Homo sapiens PHYKPL, 5-phosphohydroxy-L-lysine phospho-lyase

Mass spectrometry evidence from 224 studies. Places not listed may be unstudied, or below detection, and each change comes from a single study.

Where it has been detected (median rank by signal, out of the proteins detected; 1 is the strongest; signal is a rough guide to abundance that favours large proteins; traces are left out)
  CD4+ CAR-T cells — #280 of 5100 (1 study)
  rectal cancer — #290 of 4000 (1 study)
  skin tumor — #450 of 6500 (1 study)
  cerebral organoids — #480 of 6800 (3 studies, 440 to 4400)
  Ewing sarcoma cells — #610 of 7300 (1 study)
  choroid plexus organoids — #710 of 6300 (1 study)
  MEG-01 cells — #820 of 7400 (1 study)
  LPS141 cells — #790 of 6600 (1 study)
  medulloblastoma — #1000 of 8200 (1 study)
  medulloblastoma tumor — #1000 of 8300 (1 study)
  NCI-H23 cells — #930 of 6100 (2 studies, 460 to 1400)
  LGG275 astrocytoma cells — #870 of 5300 (1 study)
  peripheral blood AML blasts — #930 of 5500 (1 study)
  synovial membrane — #1100 of 7000 (1 study)
  CD8+ CAR-T cells — #1100 of 6400 (1 study)
  bone marrow plasma cells — #910 of 3900 (1 study)
  intermediate monocytes — #960 of 4100 (1 study)
  AML cells — #1100 of 5700 (2 studies, 880 to 1400)
  peripheral blood leukemia cells — #1200 of 5600 (3 studies, 860 to 1300)
  PSN1 cells — #1600 of 8900 (1 study)
  type 2 skeletal muscle fibers — #730 of 1900 (1 study)
  lymph node perfusate — #650 of 1500 (1 study)
  HMy2.C1R cells — #1500 of 7700 (1 study)
  Merkel cell carcinoma xenograft tumor (Homo sapiens with Mus musculus) — #1900 of 11000 (1 study)
  subcutaneous adipose tissue — #1200 of 3900 (3 studies, 970 to 2100)
  RCC4 cells — #1700 of 6300 (1 study)
  liver metastasis — #1800 of 7000 (1 study)
  articular chondrocytes — #1800 of 7200 (1 study)
  liver spheroids — #1700 of 5900 (1 study)
  tumor — #1800 of 6200 (1 study)
  primary hepatocytes — #1700 of 5400 (2 studies)
  A2780 cells — #1600 of 4900 (1 study)
  thoracic aorta — #2000 of 6800 (1 study)
  AMO-1 cells — #1700 of 5300 (1 study)
  liver — #1800 of 4800 (16 studies, middle half 1500 to 2300)
  soleus muscle — #1500 of 3600 (1 study)
  pancreatic islets — #2000 of 5800 (2 studies, 1300 to 2700)
  type 1 skeletal muscle fibers — #1200 of 1900 (1 study)
  colorectal tumor — #2700 of 10000 (1 study)
  lung tumor — #2300 of 6800 (2 studies, 960 to 3600)
  hepatocytes — #1800 of 4100 (7 studies, 1400 to 2900)
  dermal fibroblasts — #2300 of 7100 (2 studies, 1500 to 3100)
  exocrine pancreas — #2100 of 5800 (2 studies, 900 to 3300)
  NCI-H660 cells — #2700 of 9500 (1 study)
  prostate cancer cells — #2800 of 9600 (1 study)
  jejunal enterocytes — #2300 of 6200 (1 study)
  chronic lymphocytic leukemia cells — #1800 of 3800 (3 studies, 1200 to 2300)
  skeletal muscle — #2000 of 4700 (3 studies, 1700 to 2300)
  brain — #2200 of 5500 (2 studies, 1200 to 3200)
  visceral adipose tissue — #1400 of 2300 (1 study)
  LNCaP cells — #2600 of 7700 (2 studies, 2000 to 3300)
  ES-2 cells — #2100 of 4800 (1 study)
  hepatocyte spheroids — #1700 of 3200 (3 studies, 1700 to 2100)
  cartilage chondrocytes — #1700 of 3100 (1 study)
  OVSAHO cells — #2200 of 5000 (1 study)
  ovarian tumor — #3000 of 8900 (1 study)
  brain organoids (Homo sapiens with Oropouche virus) — #2300 of 5200 (1 study)
  SW1463 cells — #3000 of 8600 (1 study)
  skin — #2100 of 4200 (2 studies, 2000 to 2200)
  IGROV1 cells — #2400 of 5200 (1 study)
  iPSC-derived astrocytes — #2800 of 6900 (2 studies, 920 to 4600)
  naive T cells — #2500 of 5400 (1 study)
  neutrophils — #2100 of 3900 (2 studies, 1300 to 2900)
  JHOC-5 cells — #2400 of 5100 (1 study)
  CD4+CCR6+ T cells — #2500 of 5000 (1 study)
  left ventricle — #2700 of 5600 (4 studies, 2300 to 4300)
  SK-OV-3 cells — #2500 of 4900 (1 study)
  intestinal organoid monolayers (Homo sapiens with microbial community) — #2900 of 6300 (1 study)
  mammary epithelial and breast cancer cell lines — #2400 of 4300 (1 study)
  melanoma — #3200 of 7400 (2 studies, 1700 to 4700)
  tear fluid — #2100 of 3200 (2 studies, 2000 to 2200)
  THP-1 macrophages (Homo sapiens with Vaccinia virus) — #3100 of 7200 (1 study)
  pancreas — #2900 of 6200 (3 studies, 1300 to 3900)
  breast tumor — #2600 of 4900 (1 study)
  colon — #2500 of 4600 (2 studies, 2100 to 3000)
  MM.1S cells — #3300 of 7600 (2 studies, 1300 to 5300)
  tonsil — #2700 of 5000 (1 study)
  kidney tubulointerstitium — #3100 of 6800 (1 study)
  skull — #2200 of 3300 (1 study)
  memory T cells — #2800 of 5500 (1 study)
  endothelial colony forming cells — #3500 of 8300 (1 study)
  jejunal mucosa — #3100 of 6400 (1 study)
  left atrium — #2800 of 5300 (1 study)
  MCF7 cells — #3500 of 8000 (5 studies, 910 to 4500)
  peripheral blood mononuclear cells — #3000 of 6100 (4 studies, 2400 to 3600)
  KURAMOCHI cells — #2800 of 5100 (1 study)
  right atrium — #2800 of 5200 (2 studies, 2700 to 2900)
  MV4-11 cells — #3500 of 8100 (2 studies, 1200 to 5900)
  NIH:OVCAR-3 cells — #2800 of 4900 (1 study)
  induced hepatocytes — #3000 of 5900 (1 study)
  CaOV3 cells — #2900 of 5000 (1 study)
  pancreatic tumor — #3700 of 8200 (2 studies, 3400 to 4000)
  liver endothelial cells — #3700 of 8400 (1 study)
  HEK293 cells — #3900 of 9100 (4 studies, 1100 to 5600)
  PC-3 cells — #3600 of 7600 (3 studies, 2700 to 3800)
  interventricular septum — #3000 of 5400 (1 study)
  myocardium — #3200 of 6000 (1 study)
  kidney cortex — #3300 of 6200 (1 study)
  colon organoids — #3600 of 7500 (1 study)
  blood neutrophils — #2600 of 3800 (3 studies, 640 to 2800)
  skull bone marrow — #2800 of 4300 (1 study)
  carotid atherosclerotic plaque — #2800 of 4400 (1 study)
  kidney — #3200 of 5400 (2 studies, 2400 to 3900)
  brain endothelial cells — #4000 of 8500 (1 study)
  transplanted colon organoids — #3600 of 6700 (1 study)
  monocyte-derived macrophages — #3300 of 5800 (4 studies, 840 to 3500)
  adrenal gland — #3600 of 6900 (2 studies, 2900 to 4400)
  OPM-2 cells — #3900 of 8100 (1 study)
  THP-1 macrophages — #3300 of 5500 (3 studies, 2800 to 3900)
  blood outgrowth endothelial cells — #4000 of 8300 (1 study)
  CD34+ hematopoietic stem/progenitor cells — #3700 of 7000 (1 study)
  KG-1a cells — #3500 of 6000 (1 study)
  iPSC-derived macrophages — #3800 of 7200 (2 studies, 2900 to 4800)
  mobilized peripheral blood CD34+ cells — #4100 of 8300 (1 study)
  kidney endothelial cells — #4200 of 8500 (1 study)
  K562 cells — #3800 of 7000 (3 studies, 690 to 4500)
  lung endothelial cells — #4200 of 8500 (1 study)
  T cells — #3400 of 5400 (1 study)
  aortic endothelial cells — #4300 of 8600 (1 study)
  breast — #4000 of 7300 (1 study)
  HFFF-TERT fibroblasts (Homo sapiens with Human betaherpesvirus 5) — #4100 of 7800 (1 study)
  leukemic stem/progenitor cells — #4200 of 7800 (1 study)
  colon goblet cells — #3900 of 6800 (1 study)
  microglia — #4100 of 7200 (1 study)
  vertebra — #3700 of 5700 (1 study)
  lung — #4600 of 8800 (3 studies, 3200 to 4800)
  white matter — #3500 of 5200 (2 studies, 2400 to 4700)
  MCF7 and T47D cells — #4300 of 7400 (1 study)
  MIA PaCa-2 cells — #4400 of 7800 (2 studies, 3600 to 5200)
  cultured adipocytes — #3900 of 6000 (1 study)
  LP-1 cells — #4500 of 8100 (1 study)
  metastatic pancreatic ductal adenocarcinoma tumor — #4200 of 7000 (1 study)
  pelvis — #3700 of 5400 (1 study)
  iPSC-derived dopaminergic neurons — #4700 of 8800 (1 study)
  cardiac endothelial cells — #4800 of 8400 (1 study)
  midbrain organoids — #4200 of 6300 (1 study)
  mesangial cells — #4400 of 6800 (1 study)
  patient-derived tumoroids — #4300 of 6600 (1 study)
  iPSC-derived retinal pigment epithelium — #4700 of 7600 (1 study)
  HUVEC — #5100 of 8900 (2 studies, 4600 to 5600)
  prefrontal cortex — #5000 of 8500 (1 study)
  head and neck squamous cell carcinoma tumor — #5200 of 9200 (1 study)
  TEX cells — #4600 of 6800 (1 study)
  retinal pigment epithelium — #4800 of 7100 (1 study)
  Flp-In T-REx 293 cells — #5200 of 8300 (1 study)
  HT-29 cells — #5600 of 9400 (2 studies, 5100 to 6000)
  renal proximal tubular epithelial cells — #5000 of 7500 (1 study)
  iPSC-derived astrocytes (Homo sapiens with JC polyomavirus) — #5100 of 7600 (1 study)
  KBM-7 cells — #5200 of 7500 (1 study)
  renal proximal tubular epithelial cells (Homo sapiens with BK polyomavirus) — #5200 of 7500 (1 study)
  DLD-1 cells — #5700 of 9300 (2 studies, 5500 to 5900)
  iPSC-derived cardiomyocytes — #6200 of 11000 (1 study)
  SW620 cells — #5300 of 7900 (1 study)
  NCI-H929 cells — #5500 of 8500 (1 study)
  ARPE-19 cells — #5700 of 8300 (1 study)
  MDA-MB-231 cells — #6500 of 9400 (1 study)
  MDA-MB-468 cells — #7000 of 11000 (1 study)
  LS180 cells — #7500 of 11000 (1 study)

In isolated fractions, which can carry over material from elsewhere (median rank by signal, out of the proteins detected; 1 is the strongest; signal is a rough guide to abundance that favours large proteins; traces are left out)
  U2OS cells, chromatin — #220 of 4400 (2 studies, 110 to 330)
  foreskin fibroblasts, nucleus — #560 of 4500 (1 study)
  hippocampus, lysis buffer extract — #820 of 4300 (1 study)
  retina, lysis buffer extract — #1200 of 4400 (1 study)

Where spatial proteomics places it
  cytosol (UniProt gives mitochondrion) — SGBS adipocytes, SGBS preadipocytes
  nucleus (UniProt gives mitochondrion) — U2OS cells

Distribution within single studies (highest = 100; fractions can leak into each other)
  haematopoietic and lymphoid cancer cell lines 100, kidney cancer cell lines 84, stomach cancer cell lines 65, large intestine cancer cell lines 59, down to upper aerodigestive tract cancer cell lines 31
  MCF7 cells 100, LCC2 cells 94, HCC1569 cells 74, HCC70 cells 63, down to HCC1187 cells 48
  hepatocytes 100, Kupffer cells 10, liver sinusoidal endothelial cells 6
  COG-LL-355h cells 100, Kasumi-10 cells 88, MHH-CALL-4 cells 76, DND-41 cells 70, down to MOLT-4 cells 25
  A2780 cells 100, OVSAHO cells 75, ES-2 cells 72, IGROV1 cells 65, down to CaOV3 cells 48

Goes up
  gefitinib (48 h) vs untreated, both with control siRNA — human A431 epidermoid carcinoma cells — 1.5x (n=3)
  gefitinib (48 h) vs untreated, both with BCL6 siRNA — human A431 epidermoid carcinoma cells — 1.5x (n=3)
  bleomycin (60 ug/mL, 72 h) vs DMSO control — human A549 lung adenocarcinoma cells — 1.7x (n=5)
  rosiglitazone vs solvent control — adipocytes differentiated in culture from stromal vascular fraction cells of human subcutaneous adipose tissue — 2x (n=7)
  gefitinib-resistant HCC827/GR vs parental HCC827 — human HCC827 lung adenocarcinoma cells — 2x (n=3)
  doxycycline-induced AFG3L2 E408Q vs uninduced (DMSO) — human HEK cells with inducible His-tagged AFG3L2 — 1.5x (n=5)
  doxycycline-induced SPG7 E409Q vs uninduced (DMSO) — human HEK cells with inducible His-tagged SPG7 — 1.7x (n=5)
  MLN4924 vs DMSO in cysteine-free medium — human HEK293T cells — 1.8x (n=4)
  PHD2 and GSTP1 double knockout vs control — human HT29 colorectal cancer cells — 2.1x (n=3)
  serum starvation (0.01% FBS, 1 day) vs complete medium — proliferative early-passage human IMR90 lung fibroblasts — 1.7x (n=3)
  day 2 vs day 0 of neuronal differentiation — H9 human embryonic stem cells differentiating into induced neurons by NGN2 induction — 1.7x (n=2)
  day 4 vs day 0 of neuronal differentiation — H9 human embryonic stem cells differentiating into induced neurons by NGN2 induction — 2.6x (n=2)
  day 6 vs day 0 of neuronal differentiation — H9 human embryonic stem cells differentiating into induced neurons by NGN2 induction — 2.4x (n=2)
  day 8 vs day 0 of neuronal differentiation — H9 human embryonic stem cells differentiating into induced neurons by NGN2 induction — 2.4x (n=2); this study has 2 more such comparisons
  iPSC 201B7 vs parental dermal fibroblasts — human induced pluripotent stem cells 201B7 vs human dermal fibroblasts HDF1388 in culture — 3.8x (n=3)
  day 60 vs day 5 of maturation, wild type — human iPSC-derived cardiomyocytes — 9x (n=3)
  day 17 of differentiation vs day 0 — human induced pluripotent stem cells differentiated into keratinocytes in culture — 1.9x (n=5)
  day 21 of differentiation vs day 0 iPSCs — human Ff-I01 iPSCs differentiated into hepatocyte-like cells in 2D culture — 3.5x (n=3)
  long-term estrogen-deprived (LTED) vs parental, both serum-starved and unstimulated — human MCF7 breast cancer cells — 1.7x (n=3)
  long-term estrogen-deprived (LTED) cells in their own estrogen-free medium vs parental cells in normal medium — human MCF7 breast cancer cells — 2x (n=3)
  long-term estrogen deprivation vs parental regular medium — human MCF7 breast cancer cells — 1.7x (n=3)
  5 uM brequinar (24 h) vs DMSO — human PaTu-8988T pancreatic cancer cells — 1.4x (n=3)
  day 3 vs day 0 of neuronal induction, 2D culture — human ReNcell neural stem cells differentiated into neurons — 1.7x (n=2)
  day 8 vs day 0 of neuronal induction, 2D culture — human ReNcell neural stem cells differentiated into neurons — 2x (n=2)
  day 18 vs day 0 of neuronal induction, 2D culture — human ReNcell neural stem cells differentiated into neurons — 2x (n=2)
  differentiation for 10 days vs undifferentiated, wild type — human SH-SY5Y neuroblastoma cells — 1.5x (n=3)
  SW620 vs SW480 cells — human SW620 colorectal adenocarcinoma cells vs human SW480 colorectal adenocarcinoma cells — 1.4x (n=3)
  early-onset Alzheimer's disease vs age-matched cognitively unimpaired younger controls — post-mortem middle temporal lobe grey matter from human donors — 1.9x (n=11)
  late-onset Alzheimer's disease vs age-matched cognitively unimpaired older controls — post-mortem middle temporal lobe grey matter from human donors — 1.6x (n=31)

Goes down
  adrenocortical tumour vs normal adrenal tissue — adrenal gland tissue from children — 1.7x (n=32)
  EBV infection (2 days) vs uninfected — primary B cells isolated from human peripheral blood and cultured — 1.9x (n=3)
  EBV infection (4 days) vs uninfected — primary B cells isolated from human peripheral blood and cultured — 3.8x (n=3)
  EBV infection (7 days) vs uninfected — primary B cells isolated from human peripheral blood and cultured — 4.4x (n=3)
  EBV infection (14 days) vs uninfected — primary B cells isolated from human peripheral blood and cultured — 3.3x (n=3)
  EBV infection (28 days) vs uninfected — primary B cells isolated from human peripheral blood and cultured — 3.3x (n=3)
  triple-negative breast tumor vs matched adjacent non-tumor tissue — surgically resected breast tissue from patients with triple-negative breast cancer — 1.8x (n=9)
  doxycycline-induced EWSR1-FLI1 knockdown vs untreated — human EW-1 Ewing sarcoma cells with doxycycline-inducible EWSR1-FLI1 shRNA — 2.9x (n=3)
  chronic heat stress 39 °C for 1 day vs 37 °C, wild type — human HEK293T cells — 2x (n=3)
  chronic heat stress 39 °C for 4 days vs 37 °C, wild type — human HEK293T cells — 3.7x (n=3)
  chronic heat stress 39 °C for 4 days vs 37 °C, Hsp90α knockout — human HEK293T cells — 2x (n=3)
  serum-free substitute vs fetal bovine serum at seeding, 1 week culture — 3D spheroids of primary human hepatocytes — 2x (n=4)
  hepatocellular carcinoma tumor vs adjacent non-tumor tissue — liver tissue from patients with hepatocellular carcinoma — 7.1x (n=124)
  hepatocellular carcinoma tumor vs matched adjacent non-tumor tissue — liver tissue of hepatocellular carcinoma patients — 5.8x (n=8)
  lymphocyte-rich hepatocellular carcinoma vs adjacent normal tissue — formalin-fixed paraffin-embedded liver tissue from patients with hepatocellular carcinoma — 1.8x (n=13)
  hepatocellular carcinoma tumor vs adjacent non-tumorous liver — immune cell-depleted cell pellets (tumor, hepatocyte and stromal cells) from liver tissue of patients with hepatocellular carcinoma — 2.9x (n=29)
  large cell neuroendocrine carcinoma vs adenocarcinoma — early-stage non-small cell lung cancer tumours — 1.4x (n=10)
  stimulation (anti-CD3/CD28, IL-12, IL-18, 18 h) vs IL-2 only — IL-2 expanded human MAIT cells isolated from blood and cultured — 1.5x (n=4)
  JNJ-64619178 plus indisulam (96 h) vs DMSO — human PSN1 pancreatic cancer cells — 3.4x (n=8)
  48 h after enzymatic dissociation vs undissociated monolayer — human induced pluripotent stem cell-derived retinal pigment epithelium monolayers — 1.4x (n=3)
  10 µM TBBPA vs DMSO (8 days) — in vitro differentiated human SGBS adipocytes — 1.6x (n=4)
  500 nM decitabine vs untreated — human SKOV3-IP1 ovarian cancer cells — quantified only in control (n=3)

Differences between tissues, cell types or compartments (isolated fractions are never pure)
  nucleus vs cytosol, resting cells — Homo sapiens CD4+ T cells — 5.2x lower (n=3)
  membrane/organelle fraction vs cytosol, resting cells — Homo sapiens CD4+ T cells — 3.3x lower (n=3)
  isolated cerebral vessels vs bulk cortical tissue — cortical brain tissue of healthy adult humans — 3.1x higher (n=4)
  nuclear vs cytoplasmic fraction, mock-infected — Homo sapiens foreskin fibroblasts — 5.4x higher (n=3)
  CD44-negative GLAST-negative oligodendrocyte-like cells vs CD44-positive GLAST-positive astrocyte-like cells — sorted cells of the IDH1-mutant astrocytoma-derived line LGG275 after growth factor withdrawal — 1.6x higher (n=3)
  liver sinusoidal endothelial cells vs hepatocytes — Homo sapiens — 17x lower (n=3)
  islets vs exocrine tissue, non-pregnant — Homo sapiens — 1.7x lower (n=6)
  type 2 vs type 1 fibres, before training — Homo sapiens — 2x higher (n=4)